## Saccharomyces cerevisiae PTA1 Pre-tRNA-processing protein PTA1

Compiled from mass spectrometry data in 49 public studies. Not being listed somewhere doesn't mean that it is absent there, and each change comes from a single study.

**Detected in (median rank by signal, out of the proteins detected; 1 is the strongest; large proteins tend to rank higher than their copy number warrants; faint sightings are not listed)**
  meiotic cells | rank 1400 of 2600 (1 study)
  cultured cells | rank 1700 of 3700 (42 studies, middle half 1400 to 2000)

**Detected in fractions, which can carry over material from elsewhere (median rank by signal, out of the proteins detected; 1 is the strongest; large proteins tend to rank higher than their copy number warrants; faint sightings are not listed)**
  cultured cells, chromatin | rank 560 of 4300 (2 studies, 400 to 720)
  cultured cells, insoluble fraction | rank 810 of 3000 (2 studies, 770 to 860)
  cultured cells, crude membranes | rank 940 of 3500 (1 study)

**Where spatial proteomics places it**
  nucleus | yeast cells

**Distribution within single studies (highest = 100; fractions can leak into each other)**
  fractions of cultured cells: crude membranes 100, carbonate-washed membranes 95, whole 74, ER membranes, Rtn1 immunoisolation 52
  fractions of cultured cells: 78,000 g pellet 100, 24,000 g pellet 69, 1,000 g pellet 56, 6,000 g pellet 53, down to cytosol 35

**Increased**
  soluble fraction of Saccharomyces cerevisiae cultures; 37 °C for 30 min then recovery at 25 °C vs 25 °C: 3.5× (n=3)
  soluble fraction of Saccharomyces cerevisiae cultures; 42 °C for 30 min then recovery at 25 °C vs 25 °C: 6.4× (n=3)
  Saccharomyces cerevisiae chemostat cultures at dilution rate 0.2 per hour; nitrogen limitation (C/N 50) vs carbon limitation: 1.4× (n=2)

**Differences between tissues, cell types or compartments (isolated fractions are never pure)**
  high-speed sedimentation fractions of cross-linked lysate of Saccharomyces cerevisiae cells expressing Myc-tagged Tpk3; pellet vs supernatant fraction, unstressed: 3.7× higher (n=3)

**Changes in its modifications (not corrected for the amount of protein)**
  S303 phosphorylation (Q01329): Saccharomyces cerevisiae wild-type cells grown in synthetic dextrose complete medium; nitrogen starvation vs exponential growth, wild type: 2.5× lower (n=6)
  T380 phosphorylation (Q01329): Saccharomyces cerevisiae wild-type cells grown in synthetic dextrose complete medium; nitrogen starvation vs exponential growth, wild type: 1.9× higher (n=6)